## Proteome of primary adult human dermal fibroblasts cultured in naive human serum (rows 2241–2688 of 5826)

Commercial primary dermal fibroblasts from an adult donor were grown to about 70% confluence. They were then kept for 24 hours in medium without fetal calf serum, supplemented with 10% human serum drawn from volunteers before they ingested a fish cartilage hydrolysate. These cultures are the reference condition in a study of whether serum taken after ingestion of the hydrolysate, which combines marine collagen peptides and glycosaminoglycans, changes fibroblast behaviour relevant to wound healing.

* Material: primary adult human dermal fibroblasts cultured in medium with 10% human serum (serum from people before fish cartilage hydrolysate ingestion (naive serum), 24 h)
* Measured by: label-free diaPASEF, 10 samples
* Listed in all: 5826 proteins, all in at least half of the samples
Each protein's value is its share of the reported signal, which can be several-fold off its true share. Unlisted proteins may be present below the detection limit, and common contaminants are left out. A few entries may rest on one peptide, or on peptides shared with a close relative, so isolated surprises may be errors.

2241. DKC1	52 ppm
2242. ENO2	52 ppm
2243. PDS5B	52 ppm
2244. TCAF1	52 ppm
2245. SF3B5	52 ppm
2246. VPS11	52 ppm
2247. YKT6	52 ppm
2248. LYRM7	52 ppm
2249. UBE4A	52 ppm
2250. NDUFS4	52 ppm
2251. PQBP1	52 ppm
2252. HEATR3	52 ppm
2253. FNDC3B	52 ppm
2254. POP7	52 ppm
2255. POGLUT3	52 ppm
2256. NMD3	52 ppm
2257. ACOT13	52 ppm
2258. PIP4K2A	52 ppm
2259. CDC123	52 ppm
2260. RNPS1	52 ppm
2261. HIP1	52 ppm
2262. TAPBP	52 ppm
2263. CLPX	52 ppm
2264. LPCAT2	52 ppm
2265. PLCG1	52 ppm
2266. SNRNP40	52 ppm
2267. STX5	52 ppm
2268. ADAM17	52 ppm
2269. CDC42BPB	52 ppm
2270. UBE3A	52 ppm
2271. GPAT4	52 ppm
2272. LIN7A	52 ppm
2273. SESN2	51 ppm
2274. NIFK	51 ppm
2275. NUP37	51 ppm
2276. CLPB	51 ppm
2277. CLASP1	51 ppm
2278. MAN1A2	51 ppm
2279. OSGEP	51 ppm
2280. CPSF1	51 ppm
2281. BNIP1	51 ppm
2282. IST1	51 ppm
2283. PPP2R2D	51 ppm
2284. VWF	51 ppm
2285. USP15	51 ppm
2286. UTP14A	51 ppm
2287. LTBP2	51 ppm
2288. IKBKG	51 ppm
2289. MT-ND1	51 ppm
2290. NUP153	51 ppm
2291. STEAP3	51 ppm
2292. CDC42	51 ppm
2293. FHL2	51 ppm
2294. POLR1A	51 ppm
2295. SRPK1	51 ppm
2296. VAMP2	51 ppm
2297. GALNT1	51 ppm
2298. VPS25	51 ppm
2299. CDH11	51 ppm
2300. TSFM	50 ppm
2301. PIEZO1	50 ppm
2302. PTPN12	50 ppm
2303. CHTOP	50 ppm
2304. MLLT1	50 ppm
2305. NDUFB6	50 ppm
2306. RNF40	50 ppm
2307. PABPN1	50 ppm
2308. PTGR1	50 ppm
2309. XPO5	50 ppm
2310. ZC3H7B	50 ppm
2311. RPS6KA3	50 ppm
2312. DERL2	50 ppm
2313. CSTF2	50 ppm
2314. EXOC4	50 ppm
2315. NUP155	50 ppm
2316. GBA1	50 ppm
2317. TARDBP	50 ppm
2318. NIPSNAP2	50 ppm
2319. HTATSF1	50 ppm
2320. PPAT	50 ppm
2321. LDLR	50 ppm
2322. SEC11A	50 ppm
2323. ATP2C1	50 ppm
2324. NTPCR	50 ppm
2325. FECH	50 ppm
2326. TCERG1	50 ppm
2327. LENG1	50 ppm, detected in 8 of 10
2328. STX18	50 ppm
2329. FARP1	50 ppm
2330. GSKIP	50 ppm
2331. SPAG7	50 ppm
2332. PITPNA	50 ppm
2333. TLN2	49 ppm
2334. VMA12	49 ppm
2335. PRPF31	49 ppm
2336. CEMIP	49 ppm
2337. NDUFS7	49 ppm
2338. ADK	49 ppm
2339. SZRD1	49 ppm
2340. VPS16	49 ppm
2341. DHRSX	49 ppm
2342. CSNK1D	49 ppm
2343. UTP25	49 ppm
2344. SNW1	49 ppm
2345. AMPH	49 ppm
2346. SYNC	49 ppm
2347. CDV3	49 ppm
2348. CIT	49 ppm
2349. COG5	49 ppm
2350. HSPA14	49 ppm
2351. COL12A1	49 ppm
2352. LEMD3	49 ppm
2353. CYBRD1	49 ppm
2354. ALAD	49 ppm
2355. NECAP1	49 ppm
2356. MKI67	49 ppm
2357. PACS1	49 ppm
2358. METTL9	49 ppm
2359. ZFYVE16	49 ppm
2360. WDR43	49 ppm
2361. MOB3A	48 ppm
2362. SUN2	48 ppm
2363. SMAP1	48 ppm
2364. HMOX2	48 ppm
2365. MPZL1	48 ppm
2366. MRPL43	48 ppm
2367. DNAJC8	48 ppm
2368. ACOT8	48 ppm
2369. LPA	48 ppm
2370. TCIRG1	48 ppm
2371. POLR1C	48 ppm
2372. UQCRB	48 ppm
2373. EPN1	48 ppm
2374. RAD21	48 ppm
2375. ATXN2	48 ppm
2376. CHPT1	48 ppm
2377. PTGS1	48 ppm
2378. AK6	48 ppm
2379. EXOC7	48 ppm
2380. RND3	48 ppm
2381. PMM1	48 ppm
2382. MTX1	48 ppm
2383. GATAD2A	48 ppm
2384. HECTD3	48 ppm
2385. SMARCE1	48 ppm
2386. BAK1	48 ppm
2387. PNKP	48 ppm
2388. PTDSS2	48 ppm
2389. RTF1	48 ppm
2390. DCTPP1	48 ppm
2391. CARS2	48 ppm
2392. TACC1	47 ppm
2393. PLXNA1	47 ppm
2394. HGH1	47 ppm
2395. SUCLG1	47 ppm
2396. MAN2B1	47 ppm
2397. RPS26	47 ppm
2398. C4B	47 ppm
2399. STK10	47 ppm
2400. SPP2	47 ppm
2401. EIF2B5	47 ppm
2402. RGS10	47 ppm
2403. NLE1	47 ppm
2404. MYO1E	47 ppm
2405. PSMG1	47 ppm
2406. CHMP7	47 ppm
2407. VPS26C	47 ppm
2408. EIF2AK2	47 ppm
2409. BIRC2	47 ppm
2410. MCTS1	47 ppm
2411. RAB11FIP5	47 ppm
2412. AARS2	47 ppm
2413. BYSL	47 ppm
2414. RLIG1	47 ppm
2415. GNPDA1	47 ppm
2416. MCMBP	47 ppm
2417. WASH3P/WASH2P	47 ppm
2418. ATP6V1H	47 ppm
2419. DBR1	47 ppm
2420. OSBPL3	47 ppm
2421. AFG3L2	47 ppm
2422. HNRNPH2	47 ppm
2423. ACTR1B	47 ppm
2424. MRE11	47 ppm
2425. CLIC3	47 ppm
2426. AAAS	47 ppm
2427. UBE2R2	47 ppm
2428. ATP6V0A1	47 ppm
2429. NME3	47 ppm
2430. SLC2A1	47 ppm
2431. H2AC21	46 ppm
2432. FUT8	46 ppm
2433. CYRIB	46 ppm
2434. MRPS23	46 ppm
2435. CDKN1A	46 ppm
2436. EXOSC8	46 ppm
2437. SGCB	46 ppm
2438. SERINC1	46 ppm
2439. JAK1	46 ppm
2440. ANLN	46 ppm
2441. JAGN1	46 ppm
2442. LAS1L	46 ppm
2443. SUPT6H	46 ppm
2444. MZT2B	46 ppm
2445. GTF2F2	46 ppm
2446. MRPL23	46 ppm
2447. TMEM126A	46 ppm
2448. ARFIP2	46 ppm
2449. BET1	46 ppm
2450. PDCL3	46 ppm
2451. POLR1B	46 ppm
2452. GNE	46 ppm
2453. FKBP15	46 ppm
2454. ACACA	46 ppm
2455. UBE2C	46 ppm
2456. NPC1	46 ppm
2457. RETREG3	46 ppm
2458. USP8	46 ppm
2459. PELO	46 ppm
2460. KIAA2013	46 ppm
2461. KIF2C	46 ppm
2462. VTI1B	46 ppm
2463. HEATR1	46 ppm
2464. IK	46 ppm
2465. CUEDC1	46 ppm
2466. CCDC22	46 ppm
2467. CBR3	45 ppm
2468. TXNDC9	45 ppm
2469. SPECC1L	45 ppm
2470. FYCO1	45 ppm
2471. TFAM	45 ppm
2472. TMEM119	45 ppm
2473. HAGH	45 ppm
2474. VPS18	45 ppm
2475. PDS5A	45 ppm
2476. LARP6	45 ppm
2477. RPL22L1	45 ppm
2478. EMILIN2	45 ppm
2479. FAM162A	45 ppm
2480. SLC39A1	45 ppm
2481. LRRC8A	45 ppm
2482. FBL	45 ppm
2483. RFC3	45 ppm
2484. FHIP2A	45 ppm
2485. TAB1	45 ppm
2486. UACA	45 ppm
2487. TJAP1	45 ppm
2488. RABIF	45 ppm
2489. RCL1	45 ppm
2490. COPG2	45 ppm
2491. COLEC12	45 ppm
2492. AKAP8	45 ppm
2493. POLR2A	45 ppm
2494. CEP20	45 ppm
2495. NEU1	45 ppm
2496. NLN	45 ppm
2497. FAF1	45 ppm
2498. ECI1	45 ppm
2499. RMDN3	45 ppm
2500. CD46	45 ppm
2501. MYO6	44 ppm
2502. ARAP1	44 ppm
2503. TBK1	44 ppm
2504. SEC24A	44 ppm
2505. YIPF6	44 ppm
2506. NFKB2	44 ppm
2507. BDH2	44 ppm
2508. NFIC	44 ppm
2509. SERPINB8	44 ppm
2510. TBL3	44 ppm
2511. MAK16	44 ppm
2512. BID	44 ppm
2513. MAP2K1	44 ppm
2514. ABCC1	44 ppm
2515. RPL37A	44 ppm
2516. MRPL1	44 ppm
2517. GATD1	44 ppm
2518. SDF4	44 ppm
2519. C1orf122	44 ppm
2520. CYCS	44 ppm
2521. LSM8	44 ppm
2522. NUDT4B	44 ppm
2523. SELENOP	44 ppm
2524. EXOC3	44 ppm
2525. CCS	44 ppm
2526. RASA3	44 ppm
2527. DAPK3	44 ppm
2528. THTPA	44 ppm
2529. DCTN5	44 ppm
2530. RAB8A	44 ppm
2531. MRPL39	44 ppm
2532. H1-10	44 ppm
2533. NACC1	44 ppm
2534. BCL2L13	44 ppm
2535. RASA1	44 ppm
2536. RAB34	44 ppm
2537. SAMHD1	44 ppm
2538. NUP85	43 ppm
2539. HSPB7	43 ppm
2540. LEMD2	43 ppm
2541. POLDIP2	43 ppm
2542. GOLPH3	43 ppm
2543. TXNRD2	43 ppm
2544. AGO2	43 ppm
2545. OTUD4	43 ppm
2546. PDCD6	43 ppm
2547. COMMD9	43 ppm
2548. NT5DC1	43 ppm
2549. LMCD1	43 ppm
2550. EXOSC3	43 ppm
2551. CPQ	43 ppm
2552. NUP107	43 ppm
2553. ERLEC1	43 ppm
2554. SEPTIN10	43 ppm
2555. ARHGEF2	43 ppm
2556. MRPL27	43 ppm
2557. EHBP1	43 ppm
2558. COX7A2L	43 ppm
2559. ARHGAP35	43 ppm
2560. CD276	43 ppm
2561. AP1S2	43 ppm
2562. NBAS	43 ppm
2563. IPO11	43 ppm
2564. FAP	43 ppm
2565. CPSF2	43 ppm
2566. TSC22D2	43 ppm
2567. FABP3	43 ppm
2568. NR3C1	43 ppm
2569. GABARAPL2	43 ppm
2570. C12orf57	43 ppm
2571. SCAF8	43 ppm
2572. COL16A1	43 ppm
2573. RWDD1	43 ppm
2574. SIRT2	43 ppm
2575. ITGB3	43 ppm
2576. SUGP1	43 ppm
2577. LACTB	43 ppm
2578. CNOT10	43 ppm
2579. LOXL1	43 ppm
2580. CYB5R1	43 ppm
2581. HYPK	43 ppm
2582. POLR2D	42 ppm
2583. KIF11	42 ppm
2584. FBLN2	42 ppm
2585. SMARCC2	42 ppm
2586. DCAF13	42 ppm
2587. RPA1	42 ppm
2588. TMEM106B	42 ppm
2589. SCO2	42 ppm
2590. MYO18A	42 ppm
2591. TRIP12	42 ppm
2592. ATG9A	42 ppm
2593. HDAC2	42 ppm
2594. CHMP4A	42 ppm
2595. MGP	42 ppm
2596. PUS1	42 ppm
2597. LSG1	42 ppm
2598. GIT1	42 ppm
2599. ETFDH	42 ppm
2600. PRG4	42 ppm
2601. NOL6	42 ppm
2602. PCOLCE	42 ppm
2603. SPATS2L	42 ppm
2604. LDLRAP1	42 ppm
2605. MRPL46	42 ppm
2606. GPX3	42 ppm
2607. LACTB2	42 ppm
2608. EPM2AIP1	42 ppm
2609. PPIL4	42 ppm
2610. UBL4A	42 ppm
2611. SLC39A14	42 ppm
2612. HSDL2	42 ppm
2613. NIF3L1	42 ppm
2614. BCAR3	42 ppm
2615. SHMT1	42 ppm
2616. RAE1	42 ppm
2617. DHX30	42 ppm
2618. PAIP1	41 ppm
2619. C8orf33	41 ppm
2620. COMT	41 ppm
2621. TBC1D9B	41 ppm
2622. ELP1	41 ppm
2623. MOV10	41 ppm
2624. SEC14L2	41 ppm
2625. CCDC93	41 ppm
2626. PLGRKT	41 ppm
2627. NFS1	41 ppm
2628. ARMC6	41 ppm
2629. TMEM214	41 ppm
2630. TIMM50	41 ppm
2631. GSTT1	41 ppm
2632. BICC1	41 ppm
2633. TUBGCP4	41 ppm
2634. MTX2	41 ppm
2635. SETD7	41 ppm
2636. GNL1	41 ppm
2637. NUP160	41 ppm
2638. HYCC1	41 ppm
2639. NDE1	41 ppm
2640. TRIM65	41 ppm
2641. SLC16A2	41 ppm
2642. AQP1	41 ppm
2643. MT-ATP6	41 ppm
2644. PPP2R5D	41 ppm
2645. GALNT5	41 ppm
2646. IGFBP7	41 ppm
2647. MAZ/VEZF1/PATZ1	41 ppm
2648. TARS2	41 ppm
2649. GPHN	41 ppm
2650. DDX56	41 ppm
2651. ZCCHC8	41 ppm
2652. FHL3	41 ppm
2653. TMEM205	41 ppm
2654. SACM1L	41 ppm
2655. SLC12A4	41 ppm
2656. UTP18	41 ppm
2657. MRPS26	41 ppm
2658. SAMD9	41 ppm
2659. CBX5	41 ppm
2660. MFN2	41 ppm
2661. PPP1R13L	41 ppm
2662. CFH	40 ppm
2663. ZFPL1	40 ppm
2664. WTAP	40 ppm
2665. POLR1D	40 ppm
2666. FRMD6	40 ppm
2667. WDR11	40 ppm
2668. CIAO1	40 ppm
2669. MICAL2	40 ppm
2670. GRN	40 ppm
2671. ITPR3	40 ppm
2672. ARHGEF7	40 ppm
2673. SAP30BP	40 ppm
2674. BCR	40 ppm
2675. EPHA2	40 ppm
2676. UBE4B	40 ppm
2677. ENSA	40 ppm
2678. PANK4	40 ppm
2679. ERI1	40 ppm
2680. TRIM21	40 ppm
2681. KIAA1143	40 ppm
2682. GSDMD	40 ppm
2683. TANGO6	40 ppm
2684. LIMCH1	40 ppm, detected in 7 of 10
2685. PNPLA6	40 ppm
2686. WBP2	40 ppm
2687. OSBPL8	40 ppm
2688. EXOSC7	40 ppm